## Canis lupus 60S ribosomal protein L7a (RPL7A)

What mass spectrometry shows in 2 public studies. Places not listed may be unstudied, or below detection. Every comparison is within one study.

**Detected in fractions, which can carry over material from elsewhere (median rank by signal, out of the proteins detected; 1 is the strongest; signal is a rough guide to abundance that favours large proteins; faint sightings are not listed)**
• dog uterine stromal cells, extracellular vesicles; rank 80 of 2200 (1 study)
• jejunum, mucus; rank 230 of 3500 (1 study)
• duodenum, mucus; rank 260 of 3300 (1 study)
• cecum, mucus; rank 250 of 2700 (1 study)
• ileum, mucus; rank 290 of 3100 (1 study)
• distal colon, mucus; rank 330 of 3600 (1 study)
• proximal colon, mucus; rank 360 of 3200 (1 study)